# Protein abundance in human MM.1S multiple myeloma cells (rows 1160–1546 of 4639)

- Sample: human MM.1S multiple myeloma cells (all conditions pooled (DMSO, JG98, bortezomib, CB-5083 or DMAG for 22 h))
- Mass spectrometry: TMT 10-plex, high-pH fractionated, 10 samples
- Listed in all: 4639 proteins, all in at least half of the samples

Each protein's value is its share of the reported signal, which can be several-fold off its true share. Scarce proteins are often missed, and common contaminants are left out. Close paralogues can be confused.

1160. SH3GLB2 [210 ppm]
1161. FAM98B [210 ppm]
1162. LGMN [210 ppm]
1163. PIN4 [210 ppm]
1164. MSI2 [210 ppm]
1165. STK24 [210 ppm]
1166. COX7C [210 ppm]
1167. TFAM [210 ppm]
1168. PSAT1 [210 ppm]
1169. CHMP2B [210 ppm]
1170. EHD4 [210 ppm]
1171. POLD3 [210 ppm]
1172. MCCC1 [210 ppm]
1173. PSMB6 [210 ppm]
1174. MAGED2 [210 ppm]
1175. CRIP1 [210 ppm]
1176. ZNF638 [210 ppm]
1177. GIGYF2 [210 ppm]
1178. EXOSC10 [210 ppm]
1179. COX17 [210 ppm]
1180. FKBP11 [210 ppm]
1181. MRPL12 [210 ppm]
1182. VPS13C [210 ppm]
1183. AP2M1 [210 ppm]
1184. IMPDH1 [210 ppm]
1185. CCAR1 [200 ppm]
1186. RBM3 [200 ppm]
1187. NDUFS3 [200 ppm]
1188. NDUFS8 [200 ppm]
1189. NSRP1 [200 ppm]
1190. NHP2 [200 ppm]
1191. HDHD5 [200 ppm]
1192. APPL1 [200 ppm]
1193. SH3BGRL [200 ppm]
1194. SARS2 [200 ppm]
1195. MTCH2 [200 ppm]
1196. SRSF11 [200 ppm]
1197. DDX50 [200 ppm]
1198. DNAJC19 [200 ppm]
1199. CUL1 [200 ppm]
1200. ARL6IP5 [200 ppm]
1201. CDK11B/CDK11A [200 ppm]
1202. SEC24C [200 ppm]
1203. METAP2 [200 ppm]
1204. PSMD4 [200 ppm]
1205. AARS2 [200 ppm]
1206. SEPTIN2 [200 ppm]
1207. RRP9 [200 ppm]
1208. PAM16 [200 ppm]
1209. SNRPB2 [200 ppm]
1210. ACTR1A [200 ppm]
1211. RRM2 [200 ppm]
1212. GATM [200 ppm]
1213. QRICH1 [200 ppm]
1214. MRPS7 [200 ppm]
1215. WARS1 [200 ppm]
1216. FUBP3 [200 ppm]
1217. RBM4 [200 ppm]
1218. VAPB [200 ppm]
1219. GATAD2B [200 ppm]
1220. PYGB [190 ppm]
1221. MTAP [190 ppm]
1222. RPRD2 [190 ppm]
1223. SPCS3 [190 ppm]
1224. CAPZA2 [190 ppm]
1225. CAT [190 ppm]
1226. UCHL5 [190 ppm]
1227. UBA3 [190 ppm]
1228. AHSA1 [190 ppm]
1229. ZFR [190 ppm]
1230. OPTN [190 ppm]
1231. CMSS1 [190 ppm]
1232. DCPS [190 ppm]
1233. CDKN2AIP [190 ppm]
1234. YKT6 [190 ppm]
1235. APOL2 [190 ppm]
1236. NUP54 [190 ppm]
1237. EIF5 [190 ppm]
1238. OXSR1 [190 ppm]
1239. RHOG [190 ppm]
1240. RPS29 [190 ppm]
1241. MTPN [190 ppm]
1242. LRBA [190 ppm]
1243. ABCF3 [190 ppm]
1244. CTNNBL1 [190 ppm]
1245. FAH [190 ppm]
1246. MRPL43 [190 ppm]
1247. TMX1 [190 ppm]
1248. TMEM43 [190 ppm]
1249. ANXA4 [190 ppm]
1250. MBNL1/MBNL2 [190 ppm]
1251. COX5B [190 ppm]
1252. ACAD9 [190 ppm]
1253. CBFB [190 ppm]
1254. AKAP9 [190 ppm]
1255. OGT [190 ppm]
1256. SF3B6 [190 ppm]
1257. GTF2F2 [190 ppm]
1258. GRK6 [190 ppm]
1259. EXOSC9 [190 ppm]
1260. NUP155 [190 ppm]
1261. DLAT [190 ppm]
1262. CMPK1 [190 ppm]
1263. CHMP4A [190 ppm]
1264. PALS2 [190 ppm]
1265. HAGH [190 ppm]
1266. NDUFS2 [190 ppm]
1267. CPSF3 [190 ppm]
1268. CYB5R3 [190 ppm]
1269. SUMF2 [190 ppm]
1270. NDUFV1 [190 ppm]
1271. ARPC5 [190 ppm]
1272. DDT/DDTL [190 ppm]
1273. PLAA [190 ppm]
1274. AP1G1 [190 ppm]
1275. HSD17B8 [190 ppm]
1276. SEC61B [190 ppm]
1277. AP1B1 [190 ppm]
1278. DNAJC9 [180 ppm]
1279. COPZ1 [180 ppm]
1280. MRPL53 [180 ppm]
1281. MTHFD1L [180 ppm]
1282. UBE2O [180 ppm]
1283. LAMP1 [180 ppm]
1284. RUFY1 [180 ppm]
1285. UBAP2 [180 ppm]
1286. RPL38 [180 ppm]
1287. RTF1 [180 ppm]
1288. DLST [180 ppm]
1289. MRPL37 [180 ppm]
1290. ATG3 [180 ppm]
1291. SNRNP40 [180 ppm]
1292. TRMT1L [180 ppm]
1293. EPB41 [180 ppm]
1294. PSMA2 [180 ppm]
1295. ATP5MG [180 ppm]
1296. STK4 [180 ppm]
1297. UTP18 [180 ppm]
1298. MRPS35 [180 ppm]
1299. NOL6 [180 ppm]
1300. NANS [180 ppm]
1301. MRPS22 [180 ppm]
1302. RIF1 [180 ppm]
1303. UFC1 [180 ppm]
1304. ACP1 [180 ppm]
1305. RBM15 [180 ppm]
1306. SLC25A11 [180 ppm]
1307. EEA1 [180 ppm]
1308. TPX2 [180 ppm]
1309. OCIAD1 [180 ppm]
1310. DNAJA2 [180 ppm]
1311. PRPF19 [180 ppm]
1312. FKBP2 [180 ppm]
1313. TRMT1 [180 ppm]
1314. ACSL3 [180 ppm]
1315. ANP32E [180 ppm]
1316. GET3 [180 ppm]
1317. CASP10 [180 ppm]
1318. CLPP [180 ppm]
1319. ATP6V1G1 [180 ppm]
1320. UBXN4 [180 ppm]
1321. CTR9 [180 ppm]
1322. ZC3H11A [180 ppm]
1323. RPAP3 [180 ppm]
1324. DDX47 [180 ppm]
1325. OTUB1 [180 ppm]
1326. PGRMC2 [180 ppm]
1327. MRPL47 [180 ppm]
1328. TTC4 [180 ppm]
1329. KTN1 [180 ppm]
1330. INPP4A [180 ppm]
1331. CYRIB [170 ppm]
1332. CENPF [170 ppm]
1333. HSD17B12 [170 ppm]
1334. LARP4B [170 ppm]
1335. POLR2C [170 ppm]
1336. TERF2IP [170 ppm]
1337. RNPEP [170 ppm]
1338. IRF2BP2 [170 ppm]
1339. SUMO1 [170 ppm]
1340. PUM3 [170 ppm]
1341. SUPV3L1 [170 ppm]
1342. ACOT7 [170 ppm]
1343. POLR2E [170 ppm]
1344. MRPS31 [170 ppm]
1345. CDC73 [170 ppm]
1346. COMTD1 [170 ppm]
1347. FMR1 [170 ppm]
1348. TARS2 [170 ppm]
1349. SUMO2 [170 ppm]
1350. AKAP8 [170 ppm]
1351. ACAP2 [170 ppm]
1352. MRPL46 [170 ppm]
1353. MAT2B [170 ppm]
1354. CPNE1 [170 ppm]
1355. SNRPC [170 ppm]
1356. APRT [170 ppm]
1357. VPS4A [170 ppm]
1358. SLC3A2 [170 ppm]
1359. PYM1 [170 ppm]
1360. PABPN1 [170 ppm]
1361. HIBCH [170 ppm]
1362. BOLA2 [170 ppm]
1363. RNPS1 [170 ppm]
1364. RNF213 [170 ppm]
1365. TIPRL [170 ppm]
1366. PPAT [170 ppm]
1367. NDUFS5 [170 ppm]
1368. SELENOF [170 ppm]
1369. FAF2 [170 ppm]
1370. HEATR1 [170 ppm]
1371. TUBA4A [170 ppm]
1372. ARHGAP1 [170 ppm]
1373. SNX1 [170 ppm]
1374. AP3D1 [170 ppm]
1375. TRIP12 [170 ppm]
1376. CPOX [170 ppm]
1377. ETFDH [170 ppm]
1378. SRI [170 ppm]
1379. TNPO3 [170 ppm]
1380. USP9X [170 ppm]
1381. UQCRFS1/UQCRFS1P1 [170 ppm]
1382. SNX3 [170 ppm]
1383. EIF3L [170 ppm]
1384. AP2A1 [170 ppm]
1385. ADAM10 [170 ppm]
1386. AGPS [170 ppm]
1387. ST6GAL1 [170 ppm]
1388. SEC23IP [170 ppm]
1389. HNRNPLL [170 ppm]
1390. LIG3 [170 ppm]
1391. CEBPZ [170 ppm]
1392. GSR [170 ppm]
1393. ATL3 [170 ppm]
1394. SMNDC1 [170 ppm]
1395. PURB [170 ppm]
1396. CD74 [170 ppm]
1397. DPP3 [170 ppm]
1398. RAB3GAP1 [170 ppm]
1399. RBBP4 [170 ppm]
1400. FDXR [170 ppm]
1401. RAD21 [170 ppm]
1402. NSDHL [170 ppm]
1403. NUP62 [160 ppm]
1404. MTIF2 [160 ppm]
1405. ATP5ME [160 ppm]
1406. UQCRQ [160 ppm]
1407. MRPL45 [160 ppm]
1408. GHITM [160 ppm]
1409. ADI1 [160 ppm]
1410. POGZ [160 ppm]
1411. ELOA [160 ppm]
1412. EPHX1 [160 ppm]
1413. MRPS5 [160 ppm]
1414. BAIAP2L1 [160 ppm]
1415. MRPL40 [160 ppm]
1416. SLC44A1 [160 ppm]
1417. ZC3H18 [160 ppm]
1418. BUB3 [160 ppm]
1419. SPECC1 [160 ppm]
1420. AIP [160 ppm]
1421. BCAS2 [160 ppm]
1422. HMGN3 [160 ppm]
1423. BMS1 [160 ppm]
1424. CISD2 [160 ppm]
1425. NOC3L [160 ppm]
1426. LSM14A [160 ppm]
1427. MDC1 [160 ppm]
1428. HNRNPH2 [160 ppm]
1429. ACSL4 [160 ppm]
1430. PPIL1 [160 ppm]
1431. AP1M1 [160 ppm]
1432. COA3 [160 ppm]
1433. ATP5F1D [160 ppm]
1434. EEF1E1 [160 ppm]
1435. PREP [160 ppm]
1436. SEC22B [160 ppm]
1437. CD2BP2 [160 ppm]
1438. ABHD12 [160 ppm]
1439. RCN2 [160 ppm]
1440. VPS37B [160 ppm]
1441. RNF40 [160 ppm]
1442. PUS1 [160 ppm]
1443. SSU72 [160 ppm]
1444. WIPF1 [160 ppm]
1445. CYFIP1 [160 ppm]
1446. SCAMP3 [160 ppm]
1447. NAA50 [160 ppm]
1448. UBE2D3 [160 ppm]
1449. DCK [160 ppm]
1450. CSTF2 [160 ppm]
1451. NOL10 [160 ppm]
1452. CLYBL [160 ppm]
1453. RPL35 [160 ppm]
1454. YTHDF2 [160 ppm]
1455. PLPBP [160 ppm]
1456. PML [160 ppm]
1457. PFDN1 [160 ppm]
1458. RPS26/RPS26P11 [160 ppm]
1459. MRPL58 [160 ppm]
1460. SMARCD2 [160 ppm]
1461. PIP4K2A [160 ppm]
1462. CHAF1B [160 ppm]
1463. SUN2 [160 ppm]
1464. RPA3 [160 ppm]
1465. IST1 [160 ppm]
1466. RAB18 [160 ppm]
1467. RAD23A [160 ppm]
1468. NOSIP [160 ppm]
1469. TIMM10 [160 ppm]
1470. APMAP [160 ppm]
1471. XPNPEP1 [150 ppm]
1472. ILF2 [150 ppm]
1473. TM9SF3 [150 ppm]
1474. EBNA1BP2 [150 ppm]
1475. FANCI [150 ppm]
1476. ADK [150 ppm]
1477. ADD1 [150 ppm]
1478. AIMP2 [150 ppm]
1479. THYN1 [150 ppm]
1480. HEXA [150 ppm]
1481. CRELD2 [150 ppm]
1482. PSMD14 [150 ppm]
1483. MRPL17 [150 ppm]
1484. HMGN4 [150 ppm]
1485. SEC13 [150 ppm]
1486. EIF3E [150 ppm]
1487. ARPC1A [150 ppm]
1488. CWF19L1 [150 ppm]
1489. COASY [150 ppm]
1490. FAM136A [150 ppm]
1491. GNAS [150 ppm]
1492. TBL3 [150 ppm]
1493. CFAP298 [150 ppm]
1494. ESD [150 ppm]
1495. COA6 [150 ppm]
1496. PRP4K [150 ppm]
1497. C9orf78 [150 ppm]
1498. LYPLA1 [150 ppm]
1499. FAM162A [150 ppm]
1500. CTSB [150 ppm]
1501. FNDC3B [150 ppm]
1502. GTF3C1 [150 ppm]
1503. GLOD4 [150 ppm]
1504. NUSAP1 [150 ppm]
1505. HSPA14 [150 ppm]
1506. DNAJC13 [150 ppm]
1507. PSME3IP1 [150 ppm]
1508. RAC1 [150 ppm]
1509. NDUFS4 [150 ppm]
1510. LSM4 [150 ppm]
1511. WDR46 [150 ppm]
1512. MYCBP [150 ppm]
1513. CUL2 [150 ppm]
1514. REEP5 [150 ppm]
1515. BZW2 [150 ppm]
1516. PGM2 [150 ppm]
1517. SNX6 [150 ppm]
1518. ALG1 [150 ppm]
1519. RNASEH2B [150 ppm]
1520. CRNKL1 [150 ppm]
1521. CLUH [150 ppm]
1522. TMCO1 [150 ppm]
1523. CLIC2 [150 ppm]
1524. REPIN1 [150 ppm]
1525. PPP1R2/PPP1R2B [150 ppm]
1526. FLOT1 [150 ppm]
1527. UCHL3 [150 ppm]
1528. PDHX [150 ppm]
1529. PREB [150 ppm]
1530. MEF2C [150 ppm]
1531. SAMM50 [150 ppm]
1532. SERF2 [150 ppm]
1533. CCDC88B [150 ppm]
1534. HAT1 [150 ppm]
1535. PEX19 [150 ppm]
1536. RAB27A [150 ppm]
1537. XRCC1 [140 ppm]
1538. VPS28 [140 ppm]
1539. TMA16 [140 ppm]
1540. PRDX3 [140 ppm]
1541. TMT1A [140 ppm]
1542. NDUFB10 [140 ppm]
1543. GBF1 [140 ppm]
1544. SRSF5 [140 ppm]
1545. COPE [140 ppm]
1546. SRM [140 ppm]